# Caenorhabditis elegans rtfo-1 – RNA polymerase-associated protein RTF1 homolog [G5EBY0]

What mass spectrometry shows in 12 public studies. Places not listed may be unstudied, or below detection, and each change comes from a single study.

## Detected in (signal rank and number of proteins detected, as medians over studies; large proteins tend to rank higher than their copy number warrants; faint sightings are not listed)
  young adult	rank 1800 of 5400 (1 study)
  embryo	rank 1300 of 1900 (1 study)
  whole animal	rank 2700 of 5000 (3 studies, 2500 to 3400)
  whole organism	rank 2900 of 4500 (2 studies, 2600 to 3200)
  whole body	rank 3300 of 5200 (2 studies, 3100 to 3400)
  L4 larva	rank 3600 of 6000 (1 study)

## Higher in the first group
  day 6 vs day 0, wild type, in insoluble protein aggregates from Caenorhabditis elegans: 9x (n=3)
  ufd-3 mutant vs wild type, in whole Caenorhabditis elegans worms: 1.6x (n=3)

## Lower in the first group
  vhl-1(ok161) mutant vs wild type, in young adult Caenorhabditis elegans worms: 2.8x (n=3)

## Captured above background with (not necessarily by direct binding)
  DAF-16::TurboID pull-down vs control line pull-down, wild-type background, in streptavidin pull-downs of biotinylated proteins from whole Caenorhabditis elegans animals: 33x (n=3)
  DAF-16::TurboID pull-down in daf-2(e1370) vs control line pull-down, in streptavidin pull-downs of biotinylated proteins from whole Caenorhabditis elegans animals: 350x (n=3)